Homo sapiens Tonsoku-like protein (TONSL) [Q96HA7] (entries 1 to 162 of 325)

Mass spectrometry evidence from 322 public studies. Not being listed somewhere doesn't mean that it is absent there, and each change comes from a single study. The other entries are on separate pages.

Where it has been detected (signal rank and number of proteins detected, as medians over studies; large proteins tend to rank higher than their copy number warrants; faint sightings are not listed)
KBM-7 cells	rank 1200 of 7500 (1 study)
D283 Med cells	rank 1500 of 9600 (1 study)
MD55A3 cells	rank 2000 of 7700 (1 study)
prostate cancer cells	rank 2200 of 9600 (1 study)
embryoid bodies	rank 2000 of 7200 (1 study)
SCaBER cells	rank 1700 of 5400 (1 study)
vertebra bone marrow	rank 1700 of 5400 (1 study)
RS4;11 cells	rank 1900 of 5800 (1 study)
HEK293 Flp-In cells	rank 2300 of 8400 (1 study)
OCI-AML2 cells	rank 1800 of 5200 (2 studies, 1800 to 1900)
SKM-1 cells	rank 2000 of 6000 (1 study)
KG-1 cells	rank 2000 of 6000 (1 study)
1321N1 cells	rank 2700 of 11000 (1 study)
MV4-11 cells	rank 2200 of 6300 (4 studies, 1600 to 3000)
LM2 cells	rank 2400 of 7400 (1 study)
SIG-M5 cells	rank 2100 of 5800 (1 study)
MM6 cells	rank 2200 of 5900 (1 study)
HEL cells	rank 2100 of 5500 (1 study)
HEL92.1.7 cells	rank 2200 of 5800 (1 study)
NALM-6 cells	rank 2600 of 8100 (1 study)
HL-60 cells	rank 2200 of 5700 (3 studies, 1900 to 2600)
OVCAR-8 cells	rank 2400 of 6600 (1 study)
MOLM-13 cells	rank 2100 of 4800 (4 studies, 1100 to 2700)
ML-2 cells	rank 2300 of 5800 (1 study)
Flp-In T-REx 293 cells	rank 2700 of 8300 (1 study)
RKO cells	rank 2400 of 6500 (6 studies, 2000 to 3700)
EOL-1 cells	rank 2300 of 5900 (1 study)
Mono-Mac-6 cells	rank 2300 of 6000 (1 study)
skull bone marrow	rank 2000 of 4300 (1 study)
pelvis bone marrow	rank 2300 of 5500 (1 study)
OCI-AML5 cells	rank 2400 of 5900 (1 study)
PLB-985 cells	rank 2400 of 5900 (1 study)
THP-1 cells	rank 2400 of 5900 (11 studies, middle half 2200 to 2600)
Jurkat cells	rank 2800 of 8100 (4 studies, 1800 to 4500)
SK-MEL-28 cells	rank 3300 of 11000 (1 study)
LS180 cells	rank 3400 of 11000 (1 study)
OCI-AML3 cells	rank 2300 of 5200 (2 studies, 2300 to 2400)
92-1 cells	rank 1800 of 2900 (1 study)
H441 cells	rank 2800 of 7600 (1 study)
KG-1a cells	rank 2600 of 6000 (1 study)
PEO1 cells	rank 2700 of 6300 (1 study)
UT-7 cells	rank 2600 of 5900 (1 study)
Kasumi-1 cells	rank 2400 of 5200 (2 studies, 2200 to 2600)
OV231 cells	rank 2900 of 7200 (1 study)
LNCaP AI cells	rank 2800 of 6700 (1 study)
ovarian tumor	rank 3200 of 8900 (1 study)
OVCAR-3 cells	rank 3200 of 8700 (2 studies, 2300 to 4100)
OV81.2 cells	rank 2900 of 7200 (1 study)
PL-21 cells	rank 2600 of 5700 (1 study)
RC-K8 cells	rank 3100 of 7800 (1 study)
GSC456 glioblastoma stem cells	rank 2900 of 7000 (1 study)
MDA-MB-468 cells	rank 3300 of 8800 (2 studies, 2800 to 3800)
LS174T cells	rank 2800 of 6000 (1 study)
SEM cells	rank 3200 of 8100 (1 study)
CD4+ T cells	rank 3200 of 7700 (2 studies, 2600 to 3800)
iPSC-derived cardiomyocytes	rank 3400 of 8600 (2 studies, 2900 to 3900)
ME-1 cells	rank 2800 of 5800 (1 study)
TEX cells	rank 3000 of 6800 (1 study)
SU.86.86 cells	rank 3300 of 7900 (1 study)
SD-1 cells	rank 2800 of 5700 (1 study)
MM.1S cells	rank 2900 of 5900 (7 studies, 2500 to 3700)
A431 cells	rank 3400 of 8000 (2 studies, 2800 to 4000)
lymphoma cell lines	rank 3600 of 9100 (1 study)
U937 cells	rank 3000 of 6100 (4 studies, 2400 to 3300)
BLM cells	rank 3400 of 7700 (1 study)
cervical squamous cell carcinoma cells	rank 3100 of 6300 (1 study)
glioblastoma cells	rank 3600 of 8700 (2 studies, 2800 to 4500)
CHME3 cells	rank 2400 of 3800 (1 study)
DLD-1 cells	rank 3500 of 7800 (4 studies, 1600 to 5400)
trophectoderm-like cells	rank 3700 of 8600 (1 study)
22Rv1 cells	rank 2900 of 5500 (4 studies, 2200 to 3300)
JJN-3 cells	rank 3700 of 8400 (1 study)
U2OS cells	rank 3500 of 7500 (8 studies, middle half 2200 to 3900)
U1 cells (Homo sapiens with Human immunodeficiency virus 1)	rank 3200 of 6400 (1 study)
MOLT-4 cells	rank 3000 of 5600 (2 studies)
ovarian clear cell carcinoma cells	rank 3200 of 6100 (1 study)
EBC-1 cells	rank 3400 of 7100 (1 study)
cultured breast cell line	rank 3400 of 6900 (1 study)
HEK293T cells	rank 3600 of 7600 (13 studies, middle half 3200 to 3800)
NB4 cells	rank 3200 of 6000 (1 study)
HPAC cells	rank 3200 of 6100 (1 study)
HCT116 cells	rank 3400 of 6700 (16 studies, middle half 3000 to 3900)
SH-SY5Y cells	rank 3900 of 8700 (7 studies, 2000 to 5500)
BT-20 cells	rank 3700 of 8100 (1 study)
MIA PaCa-2 cells	rank 3200 of 6100 (4 studies, 2100 to 4400)
NCI-H2030 cells	rank 3700 of 7900 (1 study)
HUVEC-CS cells	rank 3200 of 5900 (1 study)
OCI-Ly1 cells	rank 3700 of 7900 (1 study)
HT-29 cells	rank 3900 of 8300 (4 studies, 2500 to 5000)
QBI-293 cells	rank 3600 of 7000 (1 study)
MEL202 R625G-DEG cells	rank 3800 of 7900 (1 study)
KYSE-270 cells	rank 3900 of 8300 (1 study)
MDA-MB-231 cells	rank 3500 of 6500 (12 studies, middle half 2700 to 4100)
glioma stem cells	rank 4000 of 8500 (2 studies, 1600 to 6300)
T cells	rank 3000 of 4800 (2 studies, 2800 to 3200)
SNU-C5 cells (Homo sapiens with Escherichia coli)	rank 4200 of 9100 (1 study)
UM-UC-3 cells	rank 3200 of 5200 (1 study)
SNU-C5 cells	rank 4000 of 8000 (1 study)
COR-L24 cells	rank 4100 of 8500 (1 study)
HEK293 cells	rank 3800 of 7100 (22 studies, middle half 2800 to 4400)
CD34+ hematopoietic stem/progenitor cells	rank 3700 of 7000 (1 study)
LPS141 cells	rank 4100 of 8200 (1 study)
THP-1 cells (Homo sapiens with Semliki Forest virus)	rank 3200 of 4900 (1 study)
induced pluripotent stem cells	rank 4000 of 7700 (12 studies, middle half 2200 to 4300)
cancer cell lines	rank 3800 of 7300 (1 study)
NB1 cells	rank 4100 of 8300 (2 studies, 3700 to 4500)
OE33 cells	rank 3000 of 4600 (2 studies, 2300 to 3800)
293T cells (Homo sapiens with Severe acute respiratory syndrome coronavirus 2)	rank 3900 of 7600 (1 study)
adrenal gland	rank 3600 of 6300 (1 study)
K562 cells	rank 3800 of 7100 (13 studies, middle half 3200 to 3900)
SW1990 cells	rank 3800 of 7000 (1 study)
Ramos cells	rank 3700 of 6600 (1 study)
stem cell-derived cerebral organoids	rank 3400 of 5600 (1 study)
SK-MEL-147 cells	rank 4100 of 8000 (1 study)
embryonic stem cells	rank 4400 of 9000 (3 studies, 4100 to 4900)
HAP1 cells	rank 3900 of 7100 (8 studies, middle half 2800 to 4300)
LX-2 cells	rank 4000 of 7300 (2 studies, 3900 to 4100)
SET-2 cells	rank 3600 of 5900 (1 study)
Huh7 cells	rank 4100 of 7600 (7 studies, 2800 to 5700)
H4 cells	rank 3300 of 5100 (1 study)
HT-1080 cells	rank 4300 of 8500 (2 studies, 4100 to 4600)
HaCaT cells	rank 4300 of 8400 (3 studies, 3900 to 4400)
IMR-90 cells	rank 4100 of 7500 (1 study)
A375 cells	rank 4000 of 7400 (4 studies, 3400 to 4200)
H9 embryonic stem cells	rank 3200 of 4600 (1 study)
H460 cells	rank 3800 of 6500 (1 study)
293T cells	rank 4100 of 7600 (1 study)
MCF7 cells	rank 4200 of 7800 (9 studies, middle half 3900 to 4600)
PC-3 cells	rank 4100 of 7500 (3 studies, 4000 to 5000)
WM239A cells	rank 4000 of 7200 (1 study)
KM12 cells	rank 3900 of 6700 (1 study)
T-ALL cells	rank 4100 of 7500 (1 study)
CD8+ CAR-T cells	rank 3800 of 6400 (1 study)
NCI-H929 cells	rank 4400 of 8500 (1 study)
peripheral blood leukemia cells	rank 3600 of 5800 (1 study)
Ishikawa cells	rank 4000 of 6800 (1 study)
CD4+ CAR-T cells	rank 3400 of 5100 (1 study)
JeKo-1 cells	rank 3600 of 5500 (1 study)
NCI-H660 cells	rank 4700 of 9500 (1 study)
OECM-1 cells	rank 3900 of 6700 (1 study)
cultured cancer cells	rank 4400 of 8300 (1 study)
LNCaP cells	rank 4300 of 7800 (2 studies, 4300 to 4400)
TIG-3 cells	rank 4000 of 6700 (1 study)
HaCaT cells (Homo sapiens with Human alphaherpesvirus 1)	rank 4000 of 6600 (1 study)
foreskin fibroblasts	rank 4200 of 7200 (1 study)
HMC3 cells	rank 4400 of 8100 (2 studies, 4300 to 4600)
Panc 10.05 cells	rank 3600 of 5500 (1 study)
VCaP cells	rank 3900 of 6300 (2 studies, 3300 to 4500)
Caco-2 cells (Homo sapiens with Severe acute respiratory syndrome coronavirus 2)	rank 4300 of 7400 (1 study)
medulloblastoma	rank 4200 of 7200 (1 study)
Caco-2 cells	rank 4200 of 7100 (2 studies, 4100 to 4300)
Calu-3 cells	rank 4300 of 7400 (1 study)
NCI-H23 cells	rank 3900 of 6100 (2 studies, 1800 to 5900)
HFFF2 cells (Homo sapiens with Human betaherpesvirus 5)	rank 4100 of 6800 (1 study)
Huh7 cells (Homo sapiens with Severe acute respiratory syndrome coronavirus 2)	rank 4400 of 7600 (1 study)
fibroblasts	rank 4300 of 7500 (2 studies, 4200 to 4500)
SW620 cells	rank 4100 of 6500 (1 study)
NCI-H1975 cells	rank 4500 of 7900 (1 study)
SaOS-2 cells	rank 4200 of 7000 (1 study)
pelvis	rank 3800 of 5400 (1 study)
Ewing sarcoma xenograft tumors (Homo sapiens with Mus musculus)	rank 3800 of 5600 (1 study)
Calu-3 cells (Homo sapiens with Severe acute respiratory syndrome coronavirus 2)	rank 4400 of 7400 (2 studies)